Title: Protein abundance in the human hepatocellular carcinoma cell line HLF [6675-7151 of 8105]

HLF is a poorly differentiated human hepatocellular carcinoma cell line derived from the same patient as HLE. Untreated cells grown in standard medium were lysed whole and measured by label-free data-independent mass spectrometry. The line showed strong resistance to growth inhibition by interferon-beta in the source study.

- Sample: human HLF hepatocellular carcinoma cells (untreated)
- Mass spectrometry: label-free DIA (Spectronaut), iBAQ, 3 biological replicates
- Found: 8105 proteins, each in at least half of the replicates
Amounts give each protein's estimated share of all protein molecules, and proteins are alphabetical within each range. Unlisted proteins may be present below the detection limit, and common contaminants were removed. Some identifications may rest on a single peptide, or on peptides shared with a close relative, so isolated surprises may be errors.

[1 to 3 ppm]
- Amphiphysin (AMPH)
- Ankyrin-2 (ANK2)
- Ankyrin repeat domain-containing protein 16 (ANKRD16)
- Copper-transporting ATPase 1 (ATP7A)
- B9 domain-containing protein 2 (B9D2)
- Breast cancer anti-estrogen resistance protein 3 (BCAR3)
- Baculoviral IAP repeat-containing protein 3 (BIRC3)
- Bromodomain-containing protein 1 (BRD1)
- C4b-binding protein alpha chain (C4BPA)
- Cyclin-L2 (CCNL2)
- Centromere protein I (CENPI)
- CLK4-associating serine/arginine rich protein (CLASRP)
- Collagen alpha-2(V) chain (COL5A2)
- Collagen alpha-5(VI) chain (COL6A5)
- Ciliogenesis and planar polarity effector 2 (CPLANE2)
- Cysteine-rich motor neuron 1 protein (CRIM1)
- DENN domain-containing protein 5B (DENND5B)
- Dystrophia myotonica WD repeat-containing protein (DMWD)
- Dihydropyrimidine dehydrogenase [NADP(+)] (DPYD)
- Dynein light chain Tctex-type protein 2B (DYNLT2B)
- Epidermal growth factor receptor kinase substrate 8-like protein 3 (EPS8L3)
- Protein FAM184A (FAM184A)
- Protein FAM83G (FAM83G)
- Forkhead box protein J3 (FOXJ3)
- Integral membrane protein GPR180 (GPR180)
- HMG domain-containing protein 4 (HMGXB4)
- Islet cell autoantigen 1 (ICA1)
- Interferon-induced helicase C domain-containing protein 1 (IFIH1)
- Insulin receptor substrate 2 (IRS2)
- Inositol-trisphosphate 3-kinase C (ITPKC)
- Lysine-specific demethylase 4A (KDM4A)
- Kelch domain-containing protein 2 (KLHDC2)
- Phospholysine phosphohistidine inorganic pyrophosphate phosphatase (LHPP)
- Protein lin-37 homolog (LIN37)
- Epididymis-specific alpha-mannosidase (MAN2B2)
- Mitogen-activated protein kinase kinase kinase 4 (MAP3K4)
- Mediator of RNA polymerase II transcription subunit 28 (MED28)
- Maternal embryonic leucine zipper kinase (MELK)
- Male-specific lethal 1 homolog (MSL1)
- NADH-ubiquinone oxidoreductase chain 5 (MT-ND5)
- Mitochondrial fission regulator 2 (MTFR2)
- Mucin-13 (MUC13)
- Unconventional myosin-X (MYO10)
- Serine/threonine-protein kinase Nek1 (NEK1)
- Nidogen-1 (NID1)
- Nephrocystin-3 (NPHP3)
- FMR1-interacting protein NUFIP1 (NUFIP1)
- 5-oxoprolinase (OPLAH)
- Prenylcysteine oxidase 1-like (PCYOX1L)
- Protein PET117 homolog, mitochondrial (PET117)
- Phosphatidylinositol 4-phosphate 3-kinase C2 domain-containing subunit beta (PIK3C2B)
- Pleckstrin homology domain-containing family M member 2 (PLEKHM2)
- Pancreatic progenitor cell differentiation and proliferation factor (PPDPF)
- Protein phosphatase 1M (PPM1M)
- Proline-rich protein 12 (PRR12)
- Peroxidasin homolog (PXDN)
- PX domain-containing protein kinase-like protein (PXK)
- Roquin-1 (RC3H1)
- DNA-binding protein REPIN1 (REPIN1)
- SCAN domain-containing protein 1 (SCAND1)
- Vesicle transport protein SFT2B (SFT2D2)
- Solute carrier family 38 member 10 (SLC38A10)
- Protein SREK1IP1 (SREK1IP1)
- Suppressor of tumorigenicity 7 protein (ST7)
- Transcription factor SPT20 homolog (SUPT20H)
- Transport and Golgi organization protein 2 homolog (TANGO2)
- TRAF family member-associated NF-kappa-B activator (TANK)
- Transcription factor E2-alpha (TCF3)
- Membralin (TMEM259)
- Transmembrane protein 59 (TMEM59)
- Tetraspanin-31 (TSPAN31)
- Testis-specific serine/threonine-protein kinase 4 (TSSK4)
- Tubulin epsilon chain (TUBE1)
- Terminal uridylyltransferase 7 (TUT7)
- Thioredoxin domain-containing protein 11 (TXNDC11)
- von Willebrand factor A domain-containing protein 8 (VWA8)
- WD and tetratricopeptide repeats protein 1 (WDTC1)
- WD repeat domain phosphoinositide-interacting protein 1 (WIPI1)
- Zinc finger homeobox protein 3 (ZFHX3)
- Zinc finger protein 362 (ZNF362)
- Zinc finger protein 766 (ZNF766)
- Zinc finger ZZ-type and EF-hand domain-containing protein 1 (ZZEF1)

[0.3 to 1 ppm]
- Phospholipid-transporting ATPase ABCA1 (ABCA1)
- ATP-binding cassette sub-family C member 3 (ABCC3)
- Target of Nesh-SH3 (ABI3BP)
- Protein Abitram (ABITRAM)
- Acyl-CoA dehydrogenase family member 11 (ACAD11)
- Acyl-CoA-binding domain-containing protein 7 (ACBD7)
- Acyl-coenzyme A synthetase ACSM3, mitochondrial (ACSM3)
- tRNA-specific adenosine deaminase 2 (ADAT2)
- Adenylate cyclase type 9 (ADCY9)
- Adhesion G protein-coupled receptor A3 (ADGRA3)
- Actin filament-associated protein 1-like 1 (AFAP1L1)
- AFG1-like ATPase (AFG1L)
- Afamin (AFM)
- 1-acyl-sn-glycerol-3-phosphate acyltransferase beta (AGPAT2)
- 1-acyl-sn-glycerol-3-phosphate acyltransferase gamma (AGPAT3)
- Succinate-semialdehyde dehydrogenase, mitochondrial (ALDH5A1)
- UDP-N-acetylglucosamine transferase subunit ALG14 (ALG14)
- Dol-P-Man:Man(5)GlcNAc(2)-PP-Dol alpha-1,3-mannosyltransferase (ALG3)
- Dolichyl pyrophosphate Man9GlcNAc2 alpha-1,3-glucosyltransferase (ALG6)
- Dolichyl pyrophosphate Glc1Man9GlcNAc2 alpha-1,3-glucosyltransferase (ALG8)
- Alsin (ALS2)
- Amphoterin-induced protein 2 (AMIGO2)
- Ankyrin-1 (ANK1)
- Ankyrin repeat domain-containing protein 13D (ANKRD13D)
- Serine/threonine-protein phosphatase 6 regulatory ankyrin repeat subunit B (ANKRD44)
- Ankyrin repeat domain-containing protein 50 (ANKRD50)
- AP-5 complex subunit beta-1 (AP5B1)
- Amyloid-beta A4 precursor protein-binding family A member 3 (APBA3)
- DNA dC->dU-editing enzyme APOBEC-3G (APOBEC3G)
- ADP-ribosylation factor 1 (ARF1)
- Rho GTPase-activating protein 11A (ARHGAP11A)
- Rho GTPase-activating protein 19 (ARHGAP19)
- Rho GTPase-activating protein 23 (ARHGAP23)
- Rho guanine nucleotide exchange factor 35 (ARHGEF35)
- AT-rich interactive domain-containing protein 5B (ARID5B)
- Armadillo repeat-containing protein 5 (ARMC5)
- Polycomb group protein ASXL1 (ASXL1)
- Putative Polycomb group protein ASXL2 (ASXL2)
- ATPase family AAA domain-containing protein 2B (ATAD2B)
- ATPase family AAA domain-containing protein 5 (ATAD5)
- Autophagy-related protein 2 homolog B (ATG2B)
- Cysteine protease ATG4A (ATG4A)
- Phospholipid-transporting ATPase IG (ATP11C)
- Copper-transporting ATPase 2 (ATP7B)
- Attractin (ATRN)
- Ataxin-1-like (ATXN1L)
- Bcl-2 homologous antagonist/killer (BAK1)
- BBSome complex member BBS2 (BBS2)
- BEN domain-containing protein 3 (BEND3)
- Bcl-2-related ovarian killer protein (BOK)
- BolA-like protein 1 (BOLA1)
- Serine/threonine-protein kinase B-raf (BRAF)
- Transcription factor IIIB 90 kDa subunit (BRF1)
- Fanconi anemia group J protein (BRIP1)
- Peregrin (BRPF1)
- Butyrophilin subfamily 3 member A3 (BTN3A3)
- Uncharacterized protein C1orf159 (C1orf159)
- Complement C1q tumor necrosis factor-related protein 3 (C1QTNF3)
- Protein C3orf33 (C3orf33)
- Voltage-dependent L-type calcium channel subunit beta-3 (CACNB3)
- Caspase-10 (CASP10)
- E3 ubiquitin-protein ligase CBL-B (CBLB)
- Protein chibby homolog 1 (CBY1)
- Coiled-coil domain-containing protein 71L (CCDC71L)
- Coiled-coil domain-containing protein 80 (CCDC80)
- Centriolar coiled-coil protein of 110 kDa (CCP110)
- Cell cycle progression protein 1 (CCPG1)
- Serine-rich coiled-coil domain-containing protein 1 (CCSER1)
- Complement decay-accelerating factor (CD55)
- Cyclin-dependent kinase 10 (CDK10)
- Protein CEBPZOS (CEBPZOS)
- Centromere-associated protein E (CENPE)
- Centrosomal protein 20 (CEP20)
- Chromodomain-helicase-DNA-binding protein 9 (CHD9)
- E3 ubiquitin-protein ligase CHFR (CHFR)
- Chondroitin sulfate synthase 2 (CHPF)
- Carbohydrate sulfotransferase 3 (CHST3)
- Chondroitin sulfate synthase 1 (CHSY1)
- Chloride intracellular channel protein 6 (CLIC6)
- Dual specificity protein kinase CLK1 (CLK1)
- Collagen alpha-1(V) chain (COL5A1)
- Coenzyme Q-binding protein COQ10 homolog B, mitochondrial (COQ10B)
- Ubiquinone biosynthesis protein COQ4 homolog, mitochondrial (COQ4)
- Coronin-2A (CORO2A)
- Carboxypeptidase M (CPM)
- Carboxypeptidase Q (CPQ)
- Protein cereblon (CRBN)
- Cardiolipin synthase (CMP-forming) (CRLS1)
- CREB-regulated transcription coactivator 3 (CRTC3)
- Cytochrome P450 2U1 (CYP2U1)
- Cell cycle regulator of non-homologous end joining (CYREN)
- DALR anticodon-binding domain-containing protein 3 (DALRD3)
- DDB1- and CUL4-associated factor 10 (DCAF10)
- DCN1-like protein 4 (DCUN1D4)
- Phospholipase DDHD1 (DDHD1)
- ATP-dependent DNA helicase DDX11 (DDX11)
- Putative ATP-dependent DNA helicase DDX11-like protein 8 (DDX11L8)
- Short-chain dehydrogenase/reductase 3 (DHRS3)
- DIS3-like exonuclease 1 (DIS3L)
- DmX-like protein 2 (DMXL2)
- DNA replication ATP-dependent helicase/nuclease DNA2 (DNA2)
- DNA (cytosine-5)-methyltransferase 3A (DNMT3A)
- Dipeptidyl peptidase 8 (DPP8)
- Ribonuclease 3 (DROSHA)
- Dymeclin (DYM)
- Dysferlin (DYSF)
- EEF1A lysine methyltransferase 1 (EEF1AKMT1)
- EP300-interacting inhibitor of differentiation 2 (EID2)
- Bis(5'-adenosyl)-triphosphatase ENPP4 (ENPP4)
- Band 4.1-like protein 1 (EPB41L1)
- Serine/threonine-protein kinase/endoribonuclease IRE1 (ERN1)
- ERO1-like protein beta (ERO1B)
- Electron transfer flavoprotein regulatory factor 1 (ETFRF1)
- Ecotropic viral integration site 5 protein homolog (EVI5)
- Protein FAM117B (FAM117B)
- F-box/LRR-repeat protein 8 (FBXL8)
- F-box/WD repeat-containing protein 9 (FBXW9)
- FYVE, RhoGEF and PH domain-containing protein 4 (FGD4)
- Polyphosphoinositide phosphatase (FIG4)
- FIGNL1-interacting regulator of recombination and mitosis (FIRRM)
- FK506-binding protein-like (FKBPL)
- Vascular endothelial growth factor receptor 1 (FLT1)
- Forkhead box protein P1 (FOXP1)
- Ferric-chelate reductase 1 (FRRS1)
- Follistatin-related protein 1 (FSTL1)
- Furin (FURIN)
- Frizzled-6 (FZD6)
- Beta-1,3-galactosyl-O-glycosyl-glycoprotein beta-1,6-N-acetylglucosaminyltransferase 3 (GCNT3)
- Glucose-fructose oxidoreductase domain-containing protein 2 (GFOD2)
- N-acetylglucosamine-1-phosphotransferase subunit gamma (GNPTG)
- RAB6-interacting golgin (GORAB)
- G patch domain-containing protein 2 (GPATCH2)
- Protein GPR107 (GPR107)
- G-protein coupled receptor 39 (GPR39)
- G protein-regulated inducer of neurite outgrowth 1 (GPRIN1)
- Growth factor receptor-bound protein 10 (GRB10)
- Metabotropic glutamate receptor 5 (GRM5)
- Glutathione S-transferase C-terminal domain-containing protein (GSTCD)
- GDNF-inducible zinc finger protein 1 (GZF1)
- Histone deacetylase 8 (HDAC8)
- Hepatoma-derived growth factor-related protein 3 (HDGFL3)
- Protein HEG homolog 1 (HEG1)
- Probable helicase with zinc finger domain (HELZ)
- Protein HEXIM2 (HEXIM2)
- Heat shock 70 kDa protein 12A (HSPA12A)
- Basement membrane-specific heparan sulfate proteoglycan core protein (HSPG2)
- Hyccin (HYCC1)
- Interferon-induced protein with tetratricopeptide repeats 2 (IFIT2)
- Intraflagellar transport protein 172 homolog (IFT172)
- Intraflagellar transport protein 46 homolog (IFT46)
- Immunoglobulin superfamily member 8 (IGSF8)
- Inhibitor of growth protein 1 (ING1)
- Inositol polyphosphate-4-phosphatase type I A (INPP4A)
- Insulin receptor (INSR)
- Inositol 1,4,5-trisphosphate-gated calcium channel ITPR2 (ITPR2)
- Protein Jade-3 (JADE3)
- Protein JTB (JTB)
- KAT8 regulatory NSL complex subunit 1 (KANSL1)
- Kv channel-interacting protein 4 (KCNIP4)
- Lysine-specific demethylase 2B (KDM2B)
- Lysine-specific demethylase 3A (KDM3A)
- Kinesin-like protein KIF16B (KIF16B)
- Krueppel-like factor 16 (KLF16)
- Kelch-like protein 36 (KLHL36)
- Kelch-like protein 5 (KLHL5)
- Histone-lysine N-methyltransferase 2B (KMT2B)
- KICSTOR complex protein kaptin (KPTN)
- Lethal(3)malignant brain tumor-like protein 2 (L3MBTL2)
- Laminin subunit alpha-1 (LAMA1)
- Serine/threonine-protein kinase LATS1 (LATS1)
- Leptin receptor gene-related protein (LEPROT)
- Protein LIAT1 (LIAT1)
- LLGL scribble cell polarity complex component 2 (LLGL2)
- Protein-lysine 6-oxidase (LOX)
- Phosphatidate phosphatase LPIN3 (LPIN3)
- Leucine-rich repeat and calponin homology domain-containing protein 2 (LRCH2)
- Leucine-rich repeat-containing protein 41 (LRRC41)
- Volume-regulated anion channel subunit LRRC8E (LRRC8E)
- LysM and putative peptidoglycan-binding domain-containing protein 3 (LYSMD3)
- MAD2L1-binding protein (MAD2L1BP)
- MAP7 domain-containing protein 2 (MAP7D2)
- Target of rapamycin complex 2 subunit MAPKAP1 (MAPKAP1)
- Serine/threonine-protein kinase MARK1 (MARK1)
- Matrilin-2 (MATN2)
- MAU2 chromatid cohesion factor homolog (MAU2)
- MAP3K12-binding inhibitory protein 1 (MBIP)
- Mucolipin-1 (MCOLN1)
- MAPK regulated corepressor interacting protein 2 (MCRIP2)
- Mitochondrial calcium uniporter regulator 1 (MCUR1)
- Mediator of RNA polymerase II transcription subunit 7 (MED7)
- Ribosome assembly protein METTL17, mitochondrial (METTL17)
- RNA-binding protein MEX3B (MEX3B)
- Lysosomal dipeptide transporter MFSD1 (MFSD1)
- E3 ubiquitin-protein ligase MIB2 (MIB2)
- MICAL-like protein 2 (MICALL2)
- Protein AF-9 (MLLT3)
- Max-like protein X (MLX)
- C-type mannose receptor 2 (MRC2)
- Magnesium transporter MRS2 homolog, mitochondrial (MRS2)
- Phosphatidylinositol-3,5-bisphosphate 3-phosphatase MTMR3 (MTMR3)
- 5-taurinomethyluridine-[tRNA] synthase subunit MTO1, mitochondrial (MTO1)
- Mitochondrial transcription rescue factor 1 (MTRES1)
- Interferon-induced GTP-binding protein Mx1 (MX1)
- Alpha/beta-tubulin-N-acetyltransferase 9 (NAT9)
- Next to BRCA1 gene 1 protein (NBR1)
- Nuclear receptor coactivator 6 (NCOA6)
- Nectin-3 (NECTIN3)
- Transcriptional repressor NF-X1 (NFX1)
- NHS-like protein 1 (NHSL1)
- Putative nucleoside diphosphate kinase (NME2P1)
- RNA-binding protein Nova-2 (NOVA2)
- Neurogranin (NRGN)
- Protein FAN (NSMAF)
- Protein N-terminal glutamine amidohydrolase (NTAQ1)
- ORC ubiquitin ligase 1 (OBI1)
- Alpha-1-acid glycoprotein 1 (ORM1)
- OTU domain-containing protein 3 (OTUD3)
- Oxidoreductase NAD-binding domain-containing protein 1 (OXNAD1)
- PABIR family member 2 (PABIR2)
- Peroxisomal N(1)-acetyl-spermine/spermidine oxidase (PAOX)
- Paired box protein Pax-3 (PAX3)
- Protocadherin-9 (PCDH9)
- cGMP-inhibited 3',5'-cyclic phosphodiesterase 3B (PDE3B)
- Platelet-derived growth factor C (PDGFC)
- [Pyruvate dehydrogenase (acetyl-transferring)] kinase isozyme 2, mitochondrial (PDK2)
- [Pyruvate dehydrogenase [acetyl-transferring]]-phosphatase 2, mitochondrial (PDP2)
- Inactive tyrosine-protein kinase PEAK1 (PEAK1)
- Peroxisomal ATPase PEX1 (PEX1)
- Phosphatase and actin regulator 2 (PHACTR2)
- Pleckstrin homology-like domain family A member 3 (PHLDA3)
- E3 SUMO-protein ligase PIAS1 (PIAS1)
- E3 SUMO-protein ligase PIAS2 (PIAS2)
- Progesterone-induced-blocking factor 1 (PIBF1)
- PRKCA-binding protein (PICK1)
- GPI ethanolamine phosphate transferase 3, catalytic subunit (PIGO)
- Phosphatidylinositol 4,5-bisphosphate 3-kinase catalytic subunit alpha isoform (PIK3CA)
- Phosphatidylinositol 4,5-bisphosphate 3-kinase catalytic subunit beta isoform (PIK3CB)
- 1-phosphatidylinositol 3-phosphate 5-kinase (PIKFYVE)
- E3 ubiquitin-protein ligase Praja-2 (PJA2)
- Homeobox protein PKNOX1 (PKNOX1)
- Urokinase plasminogen activator surface receptor (PLAUR)
- 1-phosphatidylinositol 4,5-bisphosphate phosphodiesterase delta-1 (PLCD1)
- 1-phosphatidylinositol 4,5-bisphosphate phosphodiesterase eta-1 (PLCH1)
- Pleckstrin homology domain-containing family G member 3 (PLEKHG3)
- Phospholipid phosphatase 3 (PLPP3)
- Plexin-A3 (PLXNA3)
- Putative postmeiotic segregation increased 2-like protein 11 (PMS2P11)
- POC1 centriolar protein homolog A (POC1A)
- Centrosomal protein POC5 (POC5)
- Podocalyxin (PODXL)
- Nuclear envelope pore membrane protein POM 121 (POM121)
- Protein O-linked-mannose beta-1,4-N-acetylglucosaminyltransferase 2 (POMGNT2)
- Putative beta-actin-like protein 3 (POTEKP)
- Protein phosphatase 1 regulatory subunit 16A (PPP1R16A)
- Protein phosphatase 1 regulatory subunit 37 (PPP1R37)
- Protein phosphatase 1 regulatory subunit 3D (PPP1R3D)
- PRELI domain containing protein 3B (PRELID3B)
- Protein kinase C zeta type (PRKCZ)
- Proline-rich protein 3 (PRR3)
- Prostasin (PRSS8)
- PH and SEC7 domain-containing protein 3 (PSD3)
- Receptor-type tyrosine-protein phosphatase gamma (PTPRG)
- Putative uncharacterized protein FLJ45177 (Q6ZSV7)
- Ras-related protein Rab-6B (RAB6B)
- DNA repair and recombination protein RAD54B (RAD54B)
- Helicase ARIP4 (RAD54L2)
- Rap guanine nucleotide exchange factor 2 (RAPGEF2)
- Ribonucleoprotein PTB-binding 2 (RAVER2)
- RB1-inducible coiled-coil protein 1 (RB1CC1)
- Rabenosyn-5 (RBSN)
- CAAX prenyl protease 2 (RCE1)
- ATP-dependent DNA helicase Q4 (RECQL4)
- RAB6A-GEF complex partner protein 2 (RGP1)
- Rho-related BTB domain-containing protein 3 (RHOBTB3)
- Rapamycin-insensitive companion of mTOR (RICTOR)
- Rab-interacting lysosomal protein (RILP)
- E3 ubiquitin-protein ligase RNF10 (RNF10)
- RING finger protein 141 (RNF141)
- E3 ubiquitin-protein ligase RNF146 (RNF146)
- E3 ubiquitin-protein ligase RNF216 (RNF216)
- E3 ubiquitin-protein ligase RNF4 (RNF4)
- Ribosomal protein uL16-like (RPL10L)
- Small ribosomal subunit protein eS4, Y isoform 1 (RPS4Y1)
- Pseudouridylate synthase RPUSD4, mitochondrial (RPUSD4)
- Retinoschisin (RS1)
- Ribitol-5-phosphate xylosyltransferase 1 (RXYLT1)
- Scavenger receptor class B member 1 (SCARB1)
- Protein-associating with the carboxyl-terminal domain of ezrin (SCYL3)
- Selenocysteine insertion sequence-binding protein 2 (SECISBP2)
- Selenoprotein M (SELENOM)
- Semaphorin-7A (SEMA7A)
- Sentrin-specific protease 6 (SENP6)
- Sestrin-2 (SESN2)
- Histone-lysine N-methyltransferase SETD2 (SETD2)
- Histone-lysine N-methyltransferase SETMAR (SETMAR)
- Swi5-dependent recombination DNA repair protein 1 homolog (SFR1)
- Sideroflexin-5 (SFXN5)
- Serine/threonine-protein kinase Sgk2 (SGK2)
- Phosphatidylcholine:ceramide cholinephosphotransferase 1 (SGMS1)
- Shugoshin 2 (SGO2)
- Sphingosine-1-phosphate phosphatase 1 (SGPP1)
- SHC-transforming protein 2 (SHC2)
- SID1 transmembrane family member 2 (SIDT2)
- Paired amphipathic helix protein Sin3b (SIN3B)
- Apoptosis regulatory protein Siva (SIVA1)
- Sodium-dependent phosphate transporter 1 (SLC20A1)
- Peroxisomal membrane protein PMP34 (SLC25A17)
- Mitoferrin-2 (SLC25A28)
- Mitochondrial glutathione transporter SLC25A40 (SLC25A40)
- UDP-N-acetylglucosamine transporter (SLC35A3)
- Sodium-dependent neutral amino acid transporter SLC6A17 (SLC6A17)
- Slit homolog 1 protein (SLIT1)
- Structure-specific endonuclease subunit SLX4 (SLX4)
- snRNA-activating protein complex subunit 4 (SNAPC4)
- Sorting nexin-13 (SNX13)
- Sorting nexin-14 (SNX14)
- Sorting nexin-16 (SNX16)
- Sorting nexin-19 (SNX19)
- Sorting nexin-30 (SNX30)
- Transcription factor Sp4 (SP4)
- Signal peptide peptidase-like 2B (SPPL2B)
- Polyprenal reductase (SRD5A3)
- Serum response factor (SRF)
- Serine/arginine-rich splicing factor 12 (SRSF12)
- Serine/arginine-rich splicing factor 8 (SRSF8)
- Protein phosphatase Slingshot homolog 1 (SSH1)
- CST complex subunit STN1 (STN1)
- Stonin-2 (STON2)
- STE20-related kinase adapter protein alpha (STRADA)
- Syntaxin-1A (STX1A)
- Syntaxin-2 (STX2)
- Sulfotransferase 1C2 (SULT1C2)
- TATA box-binding protein-associated factor RNA polymerase I subunit C (TAF1C)
- Protein TANC2 (TANC2)
- Transmembrane anterior posterior transformation protein 1 homolog (TAPT1)
- tRNA (guanosine(18)-2'-O)-methyltransferase TARBP1 (TARBP1)
- Threonine aspartase 1 (TASP1)
- TBC1 domain family member 12 (TBC1D12)
- TBC1 domain family member 4 (TBC1D4)
- TBC1 domain family member 8B (TBC1D8B)
- Tectonic-3 (TCTN3)
- Transcriptional enhancer factor TEF-3 (TEAD4)
- Tectonin beta-propeller repeat-containing protein 2 (TECPR2)
- Transcription factor AP-4 (TFAP4)
- TGF-beta receptor type-1 (TGFBR1)
- Thrombospondin-4 (THBS4)
- Transducin-like enhancer protein 4 (TLE4)
- Transmembrane 4 L6 family member 1 (TM4SF1)
- Transmembrane 4 L6 family member 18 (TM4SF18)
- Transmembrane emp24 domain-containing protein 3 (TMED3)
- Transmembrane protein 102 (TMEM102)
- Transmembrane protein 132A (TMEM132A)
- Transmembrane protein 181 (TMEM181)
- Transmembrane protein 51 (TMEM51)
- Transmembrane protease serine 9 (TMPRSS9)
- E3 ubiquitin-protein ligase Topors (TOPORS)
- Protein-tyrosine sulfotransferase 1 (TPST1)
- E3 ubiquitin ligase TRAF3IP2 (TRAF3IP2)
- Tripartite motif-containing protein 14 (TRIM14)
- E3 ubiquitin-protein ligase TRIM38 (TRIM38)
- Tetratricopeptide repeat protein 12 (TTC12)
- Tetratricopeptide repeat protein 21B (TTC21B)
- Tetratricopeptide repeat protein 31 (TTC31)
- Transcription termination factor 1 (TTF1)
- Tubulin beta-8 chain (TUBB8)
- Tumor suppressor candidate gene 1 protein (TUSC1)
- Thioredoxin-interacting protein (TXNIP)
- Ubiquitin D (UBD)
- E3 ubiquitin-protein ligase UBR3 (UBR3)
- UBX domain-containing protein 2A (UBXN2A)
- Serine/threonine-protein kinase ULK1 (ULK1)
- Regulator of nonsense transcripts 3A (UPF3A)
- Ubiquitin carboxyl-terminal hydrolase 37 (USP37)
- Ubiquitin carboxyl-terminal hydrolase 54 (USP54)
- USP6 N-terminal-like protein (USP6NL)
- Protein N-lysine methyltransferase METTL21D (VCPKMT)
- von Willebrand factor A domain-containing protein 5B2 (VWA5B2)
- WD repeat and FYVE domain-containing protein 2 (WDFY2)
- Solute carrier family 53 member 1 (XPR1)
- YY1-associated factor 2 (YAF2)
- YEATS domain-containing protein 2 (YEATS2)
- Zinc finger and BTB domain-containing protein 1 (ZBTB1)
- Zinc finger and BTB domain-containing protein 21 (ZBTB21)
- Zinc finger CCCH domain-containing protein 10 (ZC3H10)
- Palmitoyltransferase ZDHHC17 (ZDHHC17)
- Palmitoyltransferase ZDHHC18 (ZDHHC18)
- Zinc finger MYM-type protein 1 (ZMYM1)
- Zinc finger protein 106 (ZNF106)
- Zinc finger protein 219 (ZNF219)
- Zinc finger protein 277 (ZNF277)
- Zinc finger protein 292 (ZNF292)
- Zinc finger protein 580 (ZNF580)
- Zinc finger protein 581 (ZNF581)
- Zinc finger protein 592 (ZNF592)
- Zinc finger HIT domain-containing protein 3 (ZNHIT3)